Clostridioides difficile ABC-type transport system, ATP-binding protein (CD630_36080)

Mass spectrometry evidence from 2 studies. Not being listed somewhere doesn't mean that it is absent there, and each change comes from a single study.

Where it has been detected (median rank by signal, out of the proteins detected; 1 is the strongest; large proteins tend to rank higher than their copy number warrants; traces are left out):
cultured cells (Clostridioides difficile with Agathobacter rectalis): no. 420 of 1700 (1 study)
cultured cells: no. 520 of 1700 (2 studies, 380 to 670)

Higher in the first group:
Clostridioides difficile 630 grown anaerobically in mGAM medium; co-culture with Agathobacter rectalis vs mono-culture: 1.7× (n=4)